== PF3D7_1143800, Oocyst capsule protein Cap93, putative, Plasmodium falciparum [Q8IHS7] ==

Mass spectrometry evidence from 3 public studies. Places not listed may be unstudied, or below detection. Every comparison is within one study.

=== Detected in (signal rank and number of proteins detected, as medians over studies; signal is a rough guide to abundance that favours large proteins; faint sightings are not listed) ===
- gametocytes — #1800 of 4300 (1 study)
- asexual blood stage (Plasmodium falciparum with Homo sapiens) — #2700 of 5900 (1 study)
- cultured cells — #2500 of 3800 (2 studies, 2100 to 2800)